Title: Mitochondrial import inner membrane translocase subunit (I79_005750), Cricetulus griseus

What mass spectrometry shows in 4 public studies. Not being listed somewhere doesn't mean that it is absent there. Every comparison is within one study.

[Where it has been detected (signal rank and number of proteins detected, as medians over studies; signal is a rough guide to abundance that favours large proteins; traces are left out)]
• CHO-K1GS cells; no. 2500 of 4700 (1 study)
• CHO-K1 cells; no. 2100 of 3200 (2 studies, 500 to 3700)

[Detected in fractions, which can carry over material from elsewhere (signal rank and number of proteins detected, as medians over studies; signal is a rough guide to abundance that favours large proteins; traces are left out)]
• CHO cells, subcellular fractions pooled; no. 1200 of 4600 (1 study)